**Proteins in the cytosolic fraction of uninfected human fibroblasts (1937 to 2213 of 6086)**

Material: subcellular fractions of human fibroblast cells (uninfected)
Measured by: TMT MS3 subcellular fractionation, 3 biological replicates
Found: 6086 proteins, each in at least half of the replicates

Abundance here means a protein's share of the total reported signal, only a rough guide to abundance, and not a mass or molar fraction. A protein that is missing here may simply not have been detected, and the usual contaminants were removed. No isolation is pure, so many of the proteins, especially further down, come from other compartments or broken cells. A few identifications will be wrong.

TCP11L1 (T-complex protein 11-like protein 1): 0.011%; MGLL (Monoglyceride lipase): 0.011%; NUFIP2 (FMR1-interacting protein NUFIP2): 0.011%; TNS1 (Tensin-1): 0.011%; GSK3A (Glycogen synthase kinase-3 alpha): 0.011%; GYG1 (Glycogenin-1): 0.011%; VPS33A (Vacuolar protein sorting-associated protein 33A): 0.011%; GINS2 (DNA replication complex GINS protein PSF2): 0.011%; GMFB (Glia maturation factor beta): 0.011%; ATG5 (Autophagy protein 5): 0.011%; SBNO1 (Protein strawberry notch homolog 1): 0.011%; COMT (Catechol O-methyltransferase): 0.011%; GRWD1 (Glutamate-rich WD repeat-containing protein 1): 0.011%; SSH1 (Protein phosphatase Slingshot homolog 1): 0.011%; NCK1 (SH2/SH3 adapter protein NCK1): 0.011%; LANCL1 (Glutathione S-transferase LANCL1): 0.011%; TXLNA (Alpha-taxilin): 0.011%; RCN2 (Reticulocalbin-2): 0.011%; FKBP9 (Peptidyl-prolyl cis-trans isomerase FKBP9): 0.011%; TNS2 (Tensin-2): 0.011%.
MOCS2 (Molybdopterin synthase catalytic subunit): 0.011%; CHML (Rab proteins geranylgeranyltransferase component A 2): 0.011%; CAVIN3 (Caveolae-associated protein 3): 0.011%; SHTN1 (Shootin-1): 0.011%; CDK2 (Cyclin-dependent kinase 2): 0.011%; WDR77 (Methylosome protein WDR77): 0.011%; RPL31 (Large ribosomal subunit protein eL31): 0.011%; CYB5R3 (NADH-cytochrome b5 reductase 3): 0.011%; NUBP1 (Cytosolic Fe-S cluster assembly factor NUBP1): 0.011%; STAMBP (STAM-binding protein): 0.011%; NMT1 (Glycylpeptide N-tetradecanoyltransferase 1): 0.011%; DOHH (Deoxyhypusine hydroxylase): 0.011%; WWTR1 (WW domain-containing transcription regulator protein 1): 0.011%; ABI1 (Abl interactor 1): 0.011%; EPS8L2 (Epidermal growth factor receptor kinase substrate 8-like protein 2): 0.011%; DOP1B (Protein DOP1B): 0.011%; FRMD4A (FERM domain-containing protein 4A): 0.011%; WASH2P (WAS protein family homolog 2): 0.011%; YBX3 (Y-box-binding protein 3): 0.011%; SYNRG (Synergin gamma): 0.011%.
P3H1 (Prolyl 3-hydroxylase 1): 0.011%; NCDN (Neurochondrin): 0.011%; METTL1 (tRNA (guanine-N(7)-)-methyltransferase): 0.011%; FBLN1 (Fibulin-1): 0.011%; GLS (Glutaminase kidney isoform, mitochondrial): 0.011%; GIT1 (ARF GTPase-activating protein GIT1): 0.011%; GINS4 (DNA replication complex GINS protein SLD5): 0.011%; ELP4 (Elongator complex protein 4): 0.011%; PEX19 (Peroxisomal biogenesis factor 19): 0.011%; UBE2L6 (Ubiquitin/ISG15-conjugating enzyme E2 L6): 0.011%; PYCR3 (Pyrroline-5-carboxylate reductase 3): 0.011%; SH3BP4 (SH3 domain-binding protein 4): 0.011%; PDCD10 (Programmed cell death protein 10): 0.011%; GPC1 (Glypican-1): 0.011%; CYRIB (CYFIP-related Rac1 interactor B): 0.011%; ARRB1 (Beta-arrestin-1): 0.011%; SLAIN2 (SLAIN motif-containing protein 2): 0.011%; ARHGEF18 (Rho guanine nucleotide exchange factor 18): 0.011%; UCK2 (Uridine-cytidine kinase 2): 0.011%; FCHO2 (F-BAR domain only protein 2): 0.011%.
NSMAF (Protein FAN): 0.011%; DDX24 (ATP-dependent RNA helicase DDX24): 0.011%; TLR9 (Toll-like receptor 9): 0.011%; ZNF330 (Zinc finger protein 330): 0.011%; EMILIN1 (EMILIN-1): 0.011%; POLR1A (DNA-directed RNA polymerase I subunit RPA1): 0.011%; KLC4 (Kinesin light chain 4): 0.011%; RPTOR (Regulatory-associated protein of mTOR): 0.011%; SRP19 (Signal recognition particle 19 kDa protein): 0.011%; SVIL (Supervillin): 0.011%; TRUB1 (Pseudouridylate synthase TRUB1): 0.011%; PLEKHO2 (Pleckstrin homology domain-containing family O member 2): 0.011%; THADA (tRNA (32-2'-O)-methyltransferase regulator THADA): 0.011%; SKIC8 (Superkiller complex protein 8): 0.011%; HP1BP3 (Heterochromatin protein 1-binding protein 3): 0.011%; NAXD (ATP-dependent (S)-NAD(P)H-hydrate dehydratase): 0.011%; NUP37 (Nucleoporin Nup37): 0.011%; CHMP2A (Charged multivesicular body protein 2a): 0.011%; DHX36 (ATP-dependent DNA/RNA helicase DHX36): 0.011%; GPKOW (G-patch domain and KOW motifs-containing protein): 0.011%.
ALDH2 (Aldehyde dehydrogenase, mitochondrial): 0.011%; AKAP8L (A-kinase anchor protein 8-like): 0.011%; TDP1 (Tyrosyl-DNA phosphodiesterase 1): 0.011%; CHMP2B (Charged multivesicular body protein 2b): 0.011%; ARHGEF11 (Rho guanine nucleotide exchange factor 11): 0.011%; ERBIN (Erbin): 0.011%; ANKRD52 (Serine/threonine-protein phosphatase 6 regulatory ankyrin repeat subunit C): 0.011%; OSBPL11 (Oxysterol-binding protein-related protein 11): 0.011%; ERP29 (Endoplasmic reticulum resident protein 29): 0.011%; LSM7 (U6 snRNA-associated Sm-like protein LSm7): 0.011%; PAFAH1B2 (Platelet-activating factor acetylhydrolase IB subunit alpha2): 0.011%; IFI35 (Interferon-induced 35 kDa protein): 0.011%; RNF14 (E3 ubiquitin-protein ligase RNF14): 0.011%; VPS50 (Syndetin): 0.011%; TES (Testin): 0.011%; DYNLL2 (Dynein light chain 2, cytoplasmic): 0.011%; TNFAIP3 (Tumor necrosis factor alpha-induced protein 3): 0.011%; DCTPP1 (dCTP pyrophosphatase 1): 0.01%; FCHSD1 (F-BAR and double SH3 domains protein 1): 0.01%; RPS5 (Small ribosomal subunit protein uS7): 0.01%.
FNTB (Protein farnesyltransferase subunit beta): 0.01%; MRTFB (Myocardin-related transcription factor B): 0.01%; LRCH3 (DISP complex protein LRCH3): 0.01%; RPA3 (Replication protein A 14 kDa subunit): 0.01%; RNF214 (RING finger protein 214): 0.01%; PHACTR4 (Phosphatase and actin regulator 4): 0.01%; CDK4 (Cyclin-dependent kinase 4): 0.01%; PRKCB (Protein kinase C beta type): 0.01%; FANCI (Fanconi anemia group I protein): 0.01%; TTL (Tubulin--tyrosine ligase): 0.01%; ARHGEF28 (Rho guanine nucleotide exchange factor 28): 0.01%; BMS1 (Ribosome biogenesis protein BMS1 homolog): 0.01%; COPS8 (COP9 signalosome complex subunit 8): 0.01%; CXorf38 (Uncharacterized protein CXorf38): 0.01%; CPSF2 (Cleavage and polyadenylation specificity factor subunit 2): 0.01%; BRIP1 (Fanconi anemia group J protein): 0.01%; SH3RF1 (E3 ubiquitin-protein ligase SH3RF1): 0.01%; ERP44 (Endoplasmic reticulum resident protein 44): 0.01%; RAC1 (Ras-related C3 botulinum toxin substrate 1): 0.01%; BDH2 (Dehydrogenase/reductase SDR family member 6): 0.01%.
PELO (Protein pelota homolog): 0.01%; NUP188 (Nucleoporin NUP188): 0.01%; SRPRA (Signal recognition particle receptor subunit alpha): 0.01%; VPS33B (Vacuolar protein sorting-associated protein 33B): 0.01%; MAGOHB (Protein mago nashi homolog 2): 0.01%; P4HA2 (Prolyl 4-hydroxylase subunit alpha-2): 0.01%; RASA4 (Ras GTPase-activating protein 4): 0.01%; RLIG1 (RNA ligase 1): 0.01%; EIF1B (Eukaryotic translation initiation factor 1b): 0.01%; SKA3 (Spindle and kinetochore-associated protein 3): 0.01%; CEP152 (Centrosomal protein of 152 kDa): 0.01%; SMARCC2 (SWI/SNF complex subunit SMARCC2): 0.01%; HSPG2 (Basement membrane-specific heparan sulfate proteoglycan core protein): 0.01%; GTF3C5 (General transcription factor 3C polypeptide 5): 0.01%; COLGALT1 (Procollagen galactosyltransferase 1): 0.01%; PKN1 (Serine/threonine-protein kinase N1): 0.01%; ENAH (Protein enabled homolog): 0.01%; BCL10 (B-cell lymphoma/leukemia 10): 0.01%; TJAP1 (Tight junction-associated protein 1): 0.01%; MYCBP (c-Myc-binding protein): 0.01%.
EXOSC8 (Exosome complex component RRP43): 0.01%; WBP2 (WW domain-binding protein 2): 0.01%; PRDX3 (Thioredoxin-dependent peroxide reductase, mitochondrial): 0.01%; POGLUT3 (Protein O-glucosyltransferase 3): 0.01%; WASL (Actin nucleation-promoting factor WASL): 0.01%; TSN (Translin): 0.01%; UNC119B (Protein unc-119 homolog B): 0.01%; METTL26 (Methyltransferase-like 26): 0.01%; YTHDF3 (YTH domain-containing family protein 3): 0.01%; LIMK2 (LIM domain kinase 2): 0.01%; BOP1 (Ribosome biogenesis protein BOP1): 0.01%; SMARCA4 (SWI/SNF-related matrix-associated actin-dependent regulator of chromatin subfamily A member 4): 0.01%; SNAP29 (Synaptosomal-associated protein 29): 0.01%; RPL28 (Large ribosomal subunit protein eL28): 0.01%; SEPTIN7 (Septin-7): 0.01%; PML (Protein PML): 0.01%; RHOB (Rho-related GTP-binding protein RhoB): 0.01%; RAB5C (Ras-related protein Rab-5C): 0.01%; TRIM3 (Tripartite motif-containing protein 3): 0.01%; DENND4C (DENN domain-containing protein 4C): 0.01%.
PCK2 (Phosphoenolpyruvate carboxykinase [GTP], mitochondrial): 0.01%; AHCTF1 (Protein ELYS): 0.01%; HELZ2 (3'-5' exoribonuclease HELZ2): 0.01%; AMOTL2 (Angiomotin-like protein 2): 0.01%; CS (Citrate synthase, mitochondrial): 0.01%; KATNAL1 (Katanin p60 ATPase-containing subunit A-like 1): 0.01%; C5orf22 (UPF0489 protein C5orf22): 0.01%; VPS18 (Vacuolar protein sorting-associated protein 18 homolog): 0.01%; NT5E (5'-nucleotidase): 0.01%; HPF1 (Histone PARylation factor 1): 0.01%; PSME3IP1 (PSME3-interacting protein): 0.01%; UBL7 (Ubiquitin-like protein 7): 0.01%; PPP4R2 (Serine/threonine-protein phosphatase 4 regulatory subunit 2): 0.01%; HMGB3 (High mobility group protein B3): 0.01%; CEP290 (Centrosomal protein of 290 kDa): 0.01%; ZNRD2 (Protein ZNRD2): 0.01%; EGFR (Epidermal growth factor receptor): 0.01%; TRMT11 (tRNA (guanine(10)-N(2))-methyltransferase TRMT11): 0.01%; RFC4 (Replication factor C subunit 4): 0.01%; RIOK3 (Serine/threonine-protein kinase RIO3): 0.01%.
CHMP4A (Charged multivesicular body protein 4a): 0.0099%; MID1 (E3 ubiquitin-protein ligase Midline-1): 0.0099%; CAMSAP1 (Calmodulin-regulated spectrin-associated protein 1): 0.0099%; LSM14A (Protein LSM14 homolog A): 0.0099%; HS1BP3 (HCLS1-binding protein 3): 0.0099%; PIK3C2A (Phosphatidylinositol 4-phosphate 3-kinase C2 domain-containing subunit alpha): 0.0099%; YKT6 (Synaptobrevin homolog YKT6): 0.0099%; GPD2 (Glycerol-3-phosphate dehydrogenase, mitochondrial): 0.0099%; SIRT1 (NAD-dependent protein deacetylase sirtuin-1): 0.0099%; RANBP9 (Ran-binding protein 9): 0.0099%; TAF15 (TATA-binding protein-associated factor 2N): 0.0099%; TAOK3 (Serine/threonine-protein kinase TAO3): 0.0099%; POLA2 (DNA polymerase alpha subunit B): 0.0099%; BRCC3 (Lys-63-specific deubiquitinase BRCC36): 0.0099%; ANAPC7 (Anaphase-promoting complex subunit 7): 0.0099%; TRRAP (Transformation/transcription domain-associated protein): 0.0099%; SEC14L1 (SEC14-like protein 1): 0.0099%; VASP (Vasodilator-stimulated phosphoprotein): 0.0099%; CASP1 (Caspase-1): 0.0099%; DNM3 (Dynamin-3): 0.0099%.
LOXL2 (Lysyl oxidase homolog 2): 0.0099%; PAF1 (RNA polymerase II-associated factor 1 homolog): 0.0099%; CD109 (CD109 antigen): 0.0099%; MRE11 (Double-strand break repair protein MRE11): 0.0099%; TAX1BP3 (Tax1-binding protein 3): 0.0098%; RAB11B (Ras-related protein Rab-11B): 0.0098%; DNAJC8 (DnaJ homolog subfamily C member 8): 0.0098%; RPL26L1 (Ribosomal protein uL24-like): 0.0098%; SAR1B (Small COPII coat GTPase SAR1B): 0.0098%; ERO1A (ERO1-like protein alpha): 0.0098%; NTMT1 (N-terminal Xaa-Pro-Lys N-methyltransferase 1): 0.0098%; AFAP1 (Actin filament-associated protein 1): 0.0098%; NUDT2 (Bis(5'-nucleosyl)-tetraphosphatase [asymmetrical]): 0.0098%; PRKCI (Protein kinase C iota type): 0.0098%; CMTR1 (Cap-specific mRNA (nucleoside-2'-O-)-methyltransferase 1): 0.0098%; NOL3 (Nucleolar protein 3): 0.0097%; SIPA1L3 (Signal-induced proliferation-associated 1-like protein 3): 0.0097%; SAP30BP (SAP30-binding protein): 0.0097%; INPP1 (Inositol polyphosphate 1-phosphatase): 0.0097%; FKBP1A (Peptidyl-prolyl cis-trans isomerase FKBP1A): 0.0097%.
CAND2 (Cullin-associated NEDD8-dissociated protein 2): 0.0097%; SCYL2 (SCY1-like protein 2): 0.0097%; CHMP7 (Charged multivesicular body protein 7): 0.0097%; ASAP2 (Arf-GAP with SH3 domain, ANK repeat and PH domain-containing protein 2): 0.0097%; POLD2 (DNA polymerase delta subunit 2): 0.0097%; STXBP1 (Syntaxin-binding protein 1): 0.0097%; PLEKHA2 (Pleckstrin homology domain-containing family A member 2): 0.0097%; CHMP5 (Charged multivesicular body protein 5): 0.0097%; SP100 (Nuclear autoantigen Sp-100): 0.0097%; LHPP (Phospholysine phosphohistidine inorganic pyrophosphate phosphatase): 0.0097%; BCLAF1 (Bcl-2-associated transcription factor 1): 0.0096%; SHPK (Sedoheptulokinase): 0.0096%; PPP1R9B (Neurabin-2): 0.0096%; MRTO4 (mRNA turnover protein 4 homolog): 0.0096%; TGS1 (Trimethylguanosine synthase): 0.0096%; NAA35 (N-alpha-acetyltransferase 35, NatC auxiliary subunit): 0.0096%; ZSWIM8 (Zinc finger SWIM domain-containing protein 8): 0.0096%; METTL13 (eEF1A lysine and N-terminal methyltransferase): 0.0096%; USP32 (Ubiquitin carboxyl-terminal hydrolase 32): 0.0096%; STK38 (Serine/threonine-protein kinase 38): 0.0096%.
RCC2 (Protein RCC2): 0.0096%; HEATR6 (HEAT repeat-containing protein 6): 0.0096%; TOM1 (Target of Myb1 membrane trafficking protein): 0.0096%; TRIM56 (E3 ubiquitin-protein ligase TRIM56): 0.0096%; TOMM70 (Mitochondrial import receptor subunit TOM70): 0.0096%; UFL1 (E3 UFM1-protein ligase 1): 0.0095%; CBX5 (Chromobox protein homolog 5): 0.0095%; DNM1 (Dynamin-1): 0.0095%; RNF20 (E3 ubiquitin-protein ligase BRE1A): 0.0095%; RNF113A (E3 ubiquitin-protein ligase RNF113A): 0.0095%; ETFB (Electron transfer flavoprotein subunit beta): 0.0095%; UTP20 (Small subunit processome component 20 homolog): 0.0095%; GGA1 (ADP-ribosylation factor-binding protein GGA1): 0.0095%; PSMB10 (Proteasome subunit beta type-10): 0.0095%; STXBP4 (Syntaxin-binding protein 4): 0.0095%; COPS7A (COP9 signalosome complex subunit 7a): 0.0095%; VIPAS39 (Spermatogenesis-defective protein 39 homolog): 0.0095%; UBAP1 (Ubiquitin-associated protein 1): 0.0095%; ANAPC1 (Anaphase-promoting complex subunit 1): 0.0095%; THG1L (Probable tRNA(His) guanylyltransferase): 0.0095%.
TAX1BP1 (Tax1-binding protein 1): 0.0095%; METTL3 (N(6)-adenosine-methyltransferase catalytic subunit METTL3): 0.0094%; RABEPK (Rab9 effector protein with kelch motifs): 0.0094%; RNF31 (E3 ubiquitin-protein ligase RNF31): 0.0094%; CCDC80 (Coiled-coil domain-containing protein 80): 0.0094%; MTMR2 (Phosphatidylinositol-3,5-bisphosphate 3-phosphatase MTMR2): 0.0094%; RNF25 (E3 ubiquitin-protein ligase RNF25): 0.0094%; CTBP1 (C-terminal-binding protein 1): 0.0094%; GSK3B (Glycogen synthase kinase-3 beta): 0.0094%; APPL1 (DCC-interacting protein 13-alpha): 0.0094%; UBE2V2 (Ubiquitin-conjugating enzyme E2 variant 2): 0.0094%; CALCOCO1 (Calcium-binding and coiled-coil domain-containing protein 1): 0.0094%; GTF3C1 (General transcription factor 3C polypeptide 1): 0.0094%; CHD3 (Chromodomain-helicase-DNA-binding protein 3): 0.0094%; CC2D1A (Coiled-coil and C2 domain-containing protein 1A): 0.0094%; UBQLN4 (Ubiquilin-4): 0.0094%; RAB6A (Ras-related protein Rab-6A): 0.0094%.